## SNQ2 Protein SNQ2, Saccharomyces cerevisiae

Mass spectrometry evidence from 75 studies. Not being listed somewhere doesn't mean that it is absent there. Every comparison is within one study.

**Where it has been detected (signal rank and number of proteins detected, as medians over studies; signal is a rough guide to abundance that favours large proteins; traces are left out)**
* cultured cells — #1300 of 3300 (61 studies, middle half 780 to 1600)

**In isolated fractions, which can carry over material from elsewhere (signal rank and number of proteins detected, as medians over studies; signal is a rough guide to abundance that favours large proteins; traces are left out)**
* cultured cells, ER membranes, Elo3 immunoisolation — #94 of 2100 (1 study)
* cultured cells, vacuolar membrane — #120 of 2600 (1 study)
* cultured cells, insoluble fraction — #140 of 3000 (2 studies, 140 to 150)
* cultured cells, carbonate-washed membranes — #180 of 2900 (1 study)
* cultured cells, chromatin — #260 of 4300 (2 studies, 150 to 370)
* cultured cells, nucleus — #420 of 3400 (2 studies, 77 to 750)
* cultured cells, pellet fraction (high molecular weight complexes) — #210 of 830 (1 study)
* cultured cells, ribosomes — #350 of 1900 (1 study)
* cultured cells, ER membranes, Rtn1 immunoisolation — #340 of 1600 (1 study)
* cultured cells, crude membranes — #520 of 3500 (1 study)
* cultured cells, mitochondria — #690 of 3000 (3 studies, 450 to 1100)
* cultured cells, 12,000 g pellet — #960 of 3600 (1 study)
* cultured cells, 6,000 g pellet — #1000 of 4000 (1 study)

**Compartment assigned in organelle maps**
* plasma membrane — yeast cells

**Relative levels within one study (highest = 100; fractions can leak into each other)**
* fractions of cultured cells: ER membranes, Rtn1 immunoisolation 100, carbonate-washed membranes 86, crude membranes 39, whole 20
* fractions of cultured cells: 6,000 g pellet 100, 3,000 g pellet 84, 12,000 g pellet 83, 1,000 g pellet 76, down to 24,000 g pellet 15

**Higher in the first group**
* ups1Δ vs wild type [Saccharomyces cerevisiae cells grown in synthetic complete glucose medium]: 1.7× (n=4)
* 30 min recovery vs YPE growth, wild type [Saccharomyces cerevisiae cells]: 1.7× (n=3)
* 2 h recovery vs YPE growth, wild type [Saccharomyces cerevisiae cells]: 2.4× (n=3)
* nocodazole mitotic arrest (90 min) vs early S-phase (30 min) after release from G1 [W303 Saccharomyces cerevisiae cells synchronized in G1 with alpha factor and released]: 1.6× (n=3)
* PSD1 overexpression import stress vs no stress [whole-cell lysates of W303 yeast expressing V5-Pdr3]: 1.5× (n=3)

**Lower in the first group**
* NatA knockout vs wild type, both grown on glycerol [BY4741 yeast cells]: 1.6× (n=3)
* 42 °C for 60 min vs 25 °C, wild type [Saccharomyces cerevisiae cells]: 1.6× (n=3)
* 37 °C for 60 min vs 25 °C, Hsf1-depleted Msn2/4-deleted cells [Saccharomyces cerevisiae cells]: 1.5× (n=3)
* 41°C for 4 h vs 25°C, in wild-type [Saccharomyces cerevisiae BY4741 cells grown in YPD]: 1.7× (n=3)
* desiccated and rehydrated soluble fraction vs total lysate [clarified lysate of Saccharomyces cerevisiae BY4742 cells from log-phase culture]: 2.6× (n=3)
* Su9 presequence-Mge1 vs native Mge1, both under PSD1 overexpression stress [whole-cell lysates of W303 yeast expressing V5-Pdr3]: 1.6× (n=3)
* oleate vs glucose as carbon source [whole cells of Saccharomyces cerevisiae strain BY4741]: 4.7× (n=4)

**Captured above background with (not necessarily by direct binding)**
* eGFP-Atg8 pull-down (wild-type Ede1) vs untagged control [anti-GFP pull-downs from rapamycin-treated Saccharomyces cerevisiae cells]: 5.1× (n=4)
* V5-Pdr3 pull-down vs untagged control, both under import stress [anti-V5 pull-downs of V5-Pdr3 from W303 yeast cells vs anti-V5 pull-downs from W303 yeast cells (no V5 tag control)]: quantified only in import stress (n=2)

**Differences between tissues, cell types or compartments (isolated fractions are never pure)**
* pellet vs supernatant fraction, unstressed [high-speed sedimentation fractions of cross-linked lysate of Saccharomyces cerevisiae cells expressing Myc-tagged Tpk3]: 34× higher (n=3)
* Elo3-isolated ER membranes vs whole cell lysate [Saccharomyces cerevisiae cells expressing Elo3 bait grown in SCD complete medium]: 11× higher (n=3)
* Rtn1-isolated ER membranes vs whole cell lysate [Saccharomyces cerevisiae cells expressing Rtn1 bait grown in SCD complete medium]: 9.6× higher (n=3)

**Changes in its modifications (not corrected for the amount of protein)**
* S10 phosphorylation (P32568): starvation vs exponential growth [Saccharomyces cerevisiae BY4741 cells]: 8.2× lower (n=2)
* S1149 phosphorylation (P32568): nitrogen starvation vs exponential growth, wild type [Saccharomyces cerevisiae wild-type cells grown in synthetic dextrose complete medium]: 2.5× lower (n=6)
* S20 and/or S26 and/or S29 phosphorylation (P32568): starvation vs exponential growth [Saccharomyces cerevisiae BY4741 cells]: quantified only in Exponential (n=2)
* S41 phosphorylation (P32568): nocodazole mitotic arrest (90 min) vs early S-phase (30 min) after release from G1 [W303 Saccharomyces cerevisiae cells synchronized in G1 with alpha factor and released]: 2.4× higher (n=3)
* S80 phosphorylation (P32568): nocodazole mitotic arrest (90 min) vs early S-phase (30 min) after release from G1 [W303 Saccharomyces cerevisiae cells synchronized in G1 with alpha factor and released]: 1.6× higher (n=3)
* S833 phosphorylation (P32568): starvation vs exponential growth [Saccharomyces cerevisiae BY4741 cells]: quantified only in Exponential (n=2)
* S836 phosphorylation (P32568): starvation vs exponential growth [Saccharomyces cerevisiae BY4741 cells]: 3.2× lower (n=2)
* S86 phosphorylation (P32568): nocodazole mitotic arrest (90 min) vs early S-phase (30 min) after release from G1 [W303 Saccharomyces cerevisiae cells synchronized in G1 with alpha factor and released]: 2.7× higher (n=3)
* S86 phosphorylation (P32568): PKA inhibitor vs untreated, in exponential growth [Saccharomyces cerevisiae cells grown in SD medium]: 5.2× higher (n=3)
* S86 phosphorylation (P32568): heat shock vs exponential growth, both untreated [Saccharomyces cerevisiae cells grown in SD medium]: quantified only in exponential untreated (n=3)
* T1153 phosphorylation (P32568): 8 days of starvation vs exponential growth, both untreated [Saccharomyces cerevisiae cells grown in SD medium]: 11× lower (n=3)
* T1153 phosphorylation (P32568): starvation vs exponential growth [Saccharomyces cerevisiae BY4741 cells]: quantified only in Exponential (n=2)
* T53 phosphorylation (P32568): rim15 deletion vs wild type, both treated with rapamycin for 1 h [Saccharomyces cerevisiae cells grown in synthetic dextrose complete medium]: 2.1× higher (n=3)
* T53 phosphorylation (P32568): nocodazole mitotic arrest (90 min) vs early S-phase (30 min) after release from G1 [W303 Saccharomyces cerevisiae cells synchronized in G1 with alpha factor and released]: 2.4× higher (n=3)
* T53 phosphorylation (P32568): starvation vs exponential growth [Saccharomyces cerevisiae BY4741 cells]: 28× lower (n=2)